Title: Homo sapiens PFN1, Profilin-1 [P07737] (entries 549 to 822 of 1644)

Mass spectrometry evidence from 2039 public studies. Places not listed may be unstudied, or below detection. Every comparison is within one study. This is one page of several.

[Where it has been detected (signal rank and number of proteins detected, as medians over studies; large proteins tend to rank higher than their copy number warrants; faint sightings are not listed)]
  hematopoietic stem cells  no. 77 of 3500 (1 study)
  H1688 cells  no. 61 of 2200 (1 study)
  H1975 cells  no. 72 of 3000 (1 study)
  PLB-985 cells  no. 100 of 5900 (1 study)
  A549-hACE2 cells  no. 110 of 6700 (1 study)
  SCC61 cells  no. 76 of 3300 (1 study)
  U2OS cells  no. 92 of 4800 (20 studies, middle half 46 to 140)
  HEK293A cells  no. 88 of 4400 (1 study)
  B cells  no. 72 of 2900 (3 studies, 10 to 110)
  ocular surface  no. 54 of 1600 (1 study)
  endometrial organoids  no. 44 of 1100 (1 study)
  melanoma tumor  no. 71 of 2700 (1 study)
  A549-hACE2 cells (Homo sapiens with Severe acute respiratory syndrome coronavirus 2)  no. 110 of 6700 (1 study)
  pancreatic tumor stroma  no. 60 of 1900 (1 study)
  MEL202 R625G-DEG cells  no. 120 of 7900 (1 study)
  acute myeloid leukemia cells  no. 90 of 4300 (1 study)
  aortic valve  no. 85 of 3800 (1 study)
  WI-38 cells  no. 69 of 2500 (1 study)
  adipose tissue mast cells  no. 75 of 3000 (1 study)
  hepatocyte-like cells  no. 79 of 3300 (1 study)
  vestibular schwannoma  no. 32 of 530 (1 study)
  induced hepatocytes  no. 110 of 5900 (1 study)
  OSU-CLL cells  no. 41 of 840 (1 study)
  myoblasts (Homo sapiens with Zika virus)  no. 81 of 3300 (1 study)
  organotypic epidermis  no. 120 of 6700 (1 study)
  MDA-MB-468 cells  no. 110 of 5600 (5 studies, 32 to 120)
  hepatocyte spheroids  no. 81 of 3200 (3 studies, 62 to 130)
  H460 cells  no. 99 of 4800 (2 studies, 30 to 170)
  Huh7 cells (Homo sapiens with MERS coronavirus)  no. 120 of 6900 (1 study)
  BE(2)-C cells  no. 110 of 5400 (2 studies, 89 to 120)
  medulloblastoma tumor  no. 130 of 8300 (1 study)
  sonicate fluid  no. 63 of 1900 (2 studies, 32 to 94)
  liver microtissues  no. 53 of 1300 (1 study)
  ovarian clear cell carcinoma cells  no. 120 of 6100 (1 study)
  ABC-1 cells  no. 85 of 3300 (1 study)
  KG-1a cells  no. 110 of 6000 (1 study)
  tear fluid  no. 68 of 2100 (8 studies, middle half 51 to 91)
  MDA-MB-436 cells  no. 60 of 1600 (1 study)
  breast tumor  no. 85 of 3200 (9 studies, middle half 72 to 90)
  LM3 cells  no. 110 of 5300 (1 study)
  HFFF-TERT fibroblasts (Homo sapiens with Human betaherpesvirus 5)  no. 130 of 7000 (2 studies, 84 to 170)
  Caco-2 cells (Homo sapiens with Severe acute respiratory syndrome coronavirus 2)  no. 110 of 5100 (4 studies, 69 to 190)
  colon mucosa  no. 93 of 3700 (4 studies, 48 to 120)
  amnion  no. 70 of 2100 (1 study)
  embryo  no. 53 of 1200 (1 study)
  KBM-7 cells  no. 130 of 7500 (1 study)
  trophoblast stem cells  no. 110 of 5200 (2 studies, 22 to 200)
  BT12 cells  no. 75 of 2400 (1 study)
  ARPE-19 cells  no. 130 of 6600 (2 studies, 21 to 230)
  SK-MEL-28 cells  no. 130 of 7000 (2 studies)
  OVCAR-3 cells  no. 130 of 7300 (3 studies, 21 to 960)
  thyroid gland  no. 99 of 4000 (3 studies, 97 to 130)
  SCaBER cells  no. 120 of 5400 (1 study)
  NUGC cells  no. 75 of 2200 (1 study)
  embryonic stem cells  no. 130 of 7100 (6 studies, 17 to 550)
  bone marrow reticulocytes  no. 67 of 1700 (1 study)
  293T cells (Homo sapiens with Severe acute respiratory syndrome coronavirus 2)  no. 140 of 7600 (1 study)
  bronchoalveolar lavage fluid  no. 69 of 1800 (5 studies, 29 to 180)
  arterial media  no. 42 of 670 (1 study)
  oral squamous cell carcinoma tissue  no. 67 of 1700 (1 study)
  stratum corneum  no. 97 of 3500 (1 study)
  COR-L24 cells  no. 150 of 8500 (1 study)
  ovarian carcinoma  no. 110 of 4400 (1 study)
  SGBS preadipocytes  no. 84 of 2600 (1 study)
  Huh7 cells (Homo sapiens with Severe acute respiratory syndrome coronavirus 2)  no. 130 of 5900 (2 studies, 86 to 170)
  vertebral bone marrow  no. 46 of 760 (1 study)
  293T cells  no. 120 of 5400 (2 studies, 87 to 160)
  hESC-derived organoids  no. 140 of 7200 (1 study)
  PeTa cells  no. 100 of 3700 (1 study)
  BxPC-3 cells  no. 90 of 2800 (4 studies, 36 to 120)
  SUIT-2.028 cells  no. 70 of 1700 (1 study)
  Expi293F cells  no. 98 of 3400 (1 study)
  iPS cells  no. 98 of 3400 (5 studies, 14 to 200)
  lung alveoli  no. 70 of 1700 (1 study)
  thyroid  no. 75 of 1900 (3 studies, 56 to 690)
  AMO-1 cells  no. 110 of 3900 (2 studies, 54 to 160)
  OCI-Ly1 cells  no. 150 of 7900 (1 study)
  KG-1 cells  no. 140 of 6000 (1 study)
  SiHa cells  no. 66 of 1400 (1 study)
  BT-20 cells  no. 140 of 6000 (2 studies, 5 to 270)
  RERF-LC-KJ cells  no. 100 of 3300 (1 study)
  LN-229 cells  no. 78 of 2000 (2 studies, 21 to 140)
  C-33 A cells  no. 65 of 1400 (1 study)
  GP2d cells  no. 140 of 6200 (1 study)
  bone marrow stromal cells  no. 95 of 2800 (2 studies, 51 to 140)
  HSC-6 cells  no. 100 of 3200 (1 study)
  stem cell-derived islets  no. 120 of 4700 (1 study)
  tear fluid and conjunctival cells  no. 60 of 1100 (1 study)
  gingiva  no. 69 of 1400 (1 study)
  skin tumor  no. 110 of 3500 (2 studies, 13 to 210)
  saliva (microbial community with Homo sapiens)  no. 66 of 1200 (2 studies, 56 to 75)
  decidua  no. 81 of 1900 (1 study)
  drain fluid  no. 72 of 1500 (1 study)
  hepatic stellate cells  no. 150 of 6400 (1 study)
  honeycomb cyst airway  no. 110 of 3500 (1 study)
  Ewing sarcoma xenograft tumors (Homo sapiens with Mus musculus)  no. 140 of 5600 (1 study)
  synovial fibroblasts  no. 88 of 2200 (3 studies, 12 to 140)
  brainstem  no. 120 of 4000 (1 study)
  fibroblastic foci  no. 86 of 2000 (2 studies, 77 to 94)
  bone marrow plasma cells  no. 140 of 4900 (2 studies, 110 to 160)
  liver  no. 130 of 4700 (21 studies, middle half 95 to 190)
  Hs 578T cells  no. 150 of 5600 (2 studies, 64 to 230)
  skull bone marrow  no. 130 of 4300 (1 study)
  carotid atherosclerotic plaque  no. 110 of 3000 (2 studies, 67 to 150)
  neural stem cell spheroids  no. 100 of 2600 (1 study)
  SU-DIPGXIII cells  no. 100 of 2600 (1 study)
  bile duct  no. 110 of 2800 (2 studies, 94 to 120)
  epithelium overlying fibroblastic foci  no. 100 of 2500 (1 study)
  osteoblasts  no. 170 of 7100 (1 study)
  astrocytes (Homo sapiens with Severe acute respiratory syndrome coronavirus 2)  no. 150 of 5600 (1 study)
  pancreatic β-like cell spheroids  no. 100 of 2400 (1 study)
  exocrine pancreas  no. 160 of 5800 (2 studies, 120 to 200)
  VCaP cells  no. 160 of 6300 (2 studies, 96 to 230)
  MRC-5 cells (Homo sapiens with Simian adenovirus Y25 with Severe acute respiratory syndrome coronavirus 2)  no. 160 of 5900 (1 study)
  imBMEP-A cells  no. 120 of 3500 (1 study)
  sputum  no. 65 of 960 (5 studies, 45 to 180)
  temporal artery  no. 140 of 4200 (1 study)
  RH36 cells  no. 140 of 4300 (1 study)
  KKU-100 cells  no. 24 of 130 (1 study)
  pericytes  no. 170 of 6500 (1 study)
  esophagus  no. 110 of 2800 (6 studies, 28 to 560)
  ventricular zone  no. 110 of 2600 (1 study)
  RT-112 cells  no. 110 of 2600 (2 studies, 8 to 210)
  Tig120 fibroblasts  no. 130 of 3500 (1 study)
  ERα-CALUX cells  no. 150 of 4700 (1 study)
  OMM2.3 cells  no. 130 of 3300 (1 study)
  kidney stone  no. 45 of 400 (1 study)
  ileal surface epithelium  no. 73 of 1100 (1 study)
  A673 cells  no. 170 of 5900 (2 studies, 140 to 200)
  carotid artery  no. 78 of 1200 (2 studies, 60 to 97)
  exocrine pancreas parenchyma  no. 110 of 2500 (1 study)
  NCM460 cells  no. 83 of 1300 (1 study)
  subcutaneous adipose tissue  no. 130 of 3100 (4 studies, 65 to 280)
  CD4+ CAR-T cells  no. 160 of 5100 (1 study)
  ileum  no. 140 of 3500 (1 study)
  placental villi  no. 130 of 3200 (1 study)
  H4 cells  no. 160 of 5100 (1 study)
  mural thrombus  no. 95 of 1700 (1 study)
  iPSC-derived neuronal cells  no. 200 of 7600 (1 study)
  luminal progenitor cells  no. 180 of 5800 (1 study)
  stem cell-derived cardiomyocyte aggregates  no. 140 of 4000 (1 study)
  kidney cortex  no. 130 of 3100 (3 studies, 11 to 190)
  mature scar  no. 87 of 1400 (1 study)
  skin  no. 98 of 1800 (17 studies, middle half 88 to 130)
  kidney  no. 120 of 2700 (10 studies, middle half 93 to 190)
  ovary  no. 140 of 3600 (2 studies, 110 to 170)
  colorectal cancer organoids  no. 160 of 4600 (4 studies, 82 to 200)
  retina  no. 150 of 4100 (2 studies, 97 to 200)
  KM12 cells  no. 170 of 5500 (2 studies, 58 to 290)
  paraganglioma  no. 140 of 3500 (1 study)
  distal colon  no. 93 of 1600 (1 study)
  3D bone model  no. 140 of 3300 (1 study)
  pericytes (Homo sapiens with Human immunodeficiency virus 1 with Severe acute respiratory syndrome coronavirus 2)  no. 190 of 6500 (1 study)
  surgical drain fluid  no. 97 of 1700 (1 study)
  glioma stem cells  no. 200 of 7000 (3 studies, 52 to 640)
  JJN-3 cells  no. 220 of 8400 (1 study)
  intestinal organoids  no. 84 of 1200 (2 studies, 58 to 110)
  cortical neurons  no. 110 of 2200 (1 study)
  mesangial cells  no. 200 of 6800 (1 study)
  proximal colon  no. 97 of 1600 (1 study)
  differentiated neurons  no. 140 of 3200 (1 study)
  iPSC-derived retinal pigment epithelium  no. 220 of 7600 (1 study)
  Patu-T cells  no. 130 of 2800 (1 study)
  medulla oblongata  no. 140 of 2900 (1 study)
  pericytes (Homo sapiens with Severe acute respiratory syndrome coronavirus 2)  no. 200 of 6500 (1 study)
  pancreatic islets  no. 170 of 4700 (3 studies, 160 to 290)
  air-liquid interface bronchial epithelial cultures (Homo sapiens with Rhinovirus C)  no. 110 of 1900 (1 study)
  UPMD2 cells  no. 140 of 3200 (1 study)
  giant cell tumor of bone cells  no. 220 of 7000 (1 study)
  placental villi (Homo sapiens with Zika virus)  no. 150 of 3200 (1 study)
  HFE145 cells  no. 130 of 2400 (1 study)
  3D intestinal model  no. 85 of 1100 (1 study)
  skeletal muscle organoids  no. 79 of 920 (1 study)
  HaCaT cells (Homo sapiens with Human alphaherpesvirus 1)  no. 200 of 5800 (1 study)
  seminal plasma  no. 73 of 780 (1 study)
  hepatocytes  no. 160 of 3500 (7 studies, 40 to 430)
  pancreatic neuroendocrine neoplasm  no. 220 of 7000 (1 study)
  MSTO-211H spheroids  no. 50 of 360 (1 study)
  epiretinal membrane  no. 89 of 1200 (1 study)
  RD cells (Homo sapiens with Enterovirus A71)  no. 130 of 2600 (1 study)
  SK-N-BE(2) cells (Homo sapiens with Human alphaherpesvirus 3)  no. 200 of 5600 (1 study)
  92-1 cells  no. 150 of 2900 (1 study)
  intestine  no. 130 of 2400 (2 studies, 97 to 170)
  HCC38 cells  no. 85 of 960 (1 study)
  differentiated SH-SY5Y cells  no. 100 of 1300 (1 study)
  low-grade serous ovarian cancer cells  no. 160 of 3400 (1 study)
  TT cells  no. 250 of 8100 (1 study)
  OE33 cells  no. 190 of 4600 (2 studies, 130 to 240)
  kidney tubulointerstitium  no. 230 of 6800 (1 study)
  abdominal aorta  no. 69 of 600 (1 study)
  astrocytes (Homo sapiens with Human immunodeficiency virus 1 with Severe acute respiratory syndrome coronavirus 2)  no. 210 of 5600 (1 study)
  NCI-H1568 cells  no. 240 of 7200 (1 study)
  3D intestinal model (Homo sapiens with Entamoeba histolytica)  no. 100 of 1200 (1 study)
  bile  no. 130 of 2000 (2 studies, 67 to 190)
  vertebral bone  no. 54 of 360 (1 study)
  GAMG cells  no. 240 of 7000 (2 studies, 98 to 380)
  meningioma  no. 94 of 1100 (3 studies, 66 to 150)
  H1792 cells  no. 160 of 2900 (1 study)
  breast  no. 140 of 2300 (6 studies, 68 to 190)
  UPMM2 cells  no. 160 of 3000 (1 study)
  naive pluripotent stem cells  no. 190 of 4300 (1 study)
  left atrium  no. 210 of 5300 (1 study)
  pleura  no. 220 of 5500 (1 study)
  nasal secretions  no. 110 of 1400 (1 study)
  SW480 and SW620 cells  no. 180 of 3700 (1 study)
  terminal ileum  no. 120 of 1500 (1 study)
  H1944 cells  no. 160 of 2700 (1 study)
  prostate tumor orthograft (Homo sapiens with Mus musculus)  no. 170 of 3000 (1 study)
  pluripotent stem cell-derived neurons  no. 200 of 4100 (1 study)
  glomeruli  no. 120 of 1600 (3 studies, 91 to 220)
  SW1710 cells  no. 160 of 2500 (1 study)
  tumor  no. 250 of 6200 (1 study)
  visceral adipose tissue  no. 150 of 2300 (3 studies, 60 to 170)
  TIG-3 cells  no. 260 of 6700 (1 study)
  pancreatic stroma  no. 140 of 2000 (1 study)
  bronchoalveolar lavage fluid (Homo sapiens with Severe acute respiratory syndrome coronavirus 2)  no. 86 of 720 (1 study)
  breast cell lines  no. 160 of 2300 (1 study)
  cartilage chondrocytes  no. 180 of 3100 (1 study)
  neuroblastoma cells  no. 130 of 1600 (3 studies, 42 to 280)
  osteosarcoma cells  no. 270 of 7100 (1 study)
  gastric tumor tissue immune cells  no. 130 of 1600 (1 study)
  amniotic fluid cells  no. 140 of 1800 (3 studies, 22 to 160)
  jaw bone  no. 44 of 190 (1 study)
  saliva  no. 75 of 540 (15 studies, middle half 40 to 100)
  amygdala  no. 140 of 1700 (1 study)
  semen  no. 120 of 1300 (2 studies, 76 to 160)
  QH cells  no. 200 of 3500 (1 study)
  oocytes  no. 150 of 1900 (1 study)
  ACH-3P cells  no. 170 of 2600 (1 study)
  pancreas  no. 200 of 3600 (6 studies, 76 to 250)
  upper respiratory tract swabs (Homo sapiens with Severe acute respiratory syndrome coronavirus 2)  no. 120 of 1200 (1 study)
  cervix  no. 74 of 460 (1 study)
  embryoid bodies  no. 300 of 7200 (1 study)
  C-28/I2 cells  no. 220 of 3800 (1 study)
  medulla-derived Silk-Ovarioids  no. 84 of 580 (1 study)
  KYSE-270 cells  no. 320 of 8300 (1 study)
  dorsal subventricular zone  no. 98 of 770 (1 study)
  trigeminal ganglion  no. 170 of 2300 (1 study)
  cervical squamous cell carcinoma cells  no. 280 of 6300 (1 study)
  cortical organoids  no. 250 of 4800 (5 studies, 74 to 670)
  dermis  no. 170 of 2300 (3 studies, 150 to 350)
  brain  no. 240 of 4500 (4 studies, 120 to 280)
  intracellular in epithelial cells (Pseudomonas aeruginosa with Homo sapiens)  no. 240 of 4200 (1 study)
  adrenal medulla  no. 180 of 2400 (1 study)
  alveoli  no. 140 of 1400 (1 study)
  small airway  no. 190 of 2600 (1 study)
  mammary epithelial and breast cancer cell lines  no. 240 of 4300 (1 study)
  sperm  no. 190 of 2600 (9 studies, middle half 81 to 330)
  peripheral nerve  no. 79 of 450 (1 study)
  medial ganglionic eminence  no. 100 of 760 (1 study)
  C3A cells  no. 220 of 3400 (1 study)
  pheochromocytoma cells  no. 220 of 3600 (1 study)
  KMS-34 cells  no. 260 of 4700 (1 study)
  mammary gland  no. 120 of 950 (1 study)
  occipital cortex  no. 240 of 3800 (1 study)
  hippocampal graft (Homo sapiens with Mus musculus)  no. 340 of 7600 (1 study)
  endothelial cells  no. 200 of 2700 (2 studies, 72 to 330)
  inner limiting membrane  no. 100 of 670 (1 study)
  HEK293T cells (Homo sapiens with Human immunodeficiency virus 2)  no. 110 of 820 (1 study)
  iPSC-derived neural cells  no. 360 of 8300 (1 study)
  intracranial artery  no. 81 of 420 (1 study)
  MCF7 and T47D cells  no. 340 of 7400 (1 study)
  heart left ventricle  no. 220 of 3100 (5 studies, 190 to 270)
  lateral ganglionic eminence  no. 110 of 770 (1 study)
  small intestine epithelium  no. 120 of 890 (1 study)
  frontal cortex  no. 240 of 3500 (6 studies, 140 to 800)
  vagina (microbial community with Homo sapiens)  no. 92 of 520 (1 study)
  lymph node perfusate  no. 160 of 1500 (1 study)
  olfactory bulb  no. 230 of 3000 (2 studies, 180 to 280)
  retinal pigment epithelium  no. 350 of 7100 (1 study)
  uterosacral ligament  no. 120 of 870 (1 study)
  epidermis  no. 190 of 2100 (4 studies, 76 to 500)
  nasopharyngeal swab (Homo sapiens with Severe acute respiratory syndrome coronavirus 2)  no. 42 of 100 (1 study)
  testis  no. 260 of 3900 (2 studies, 120 to 400)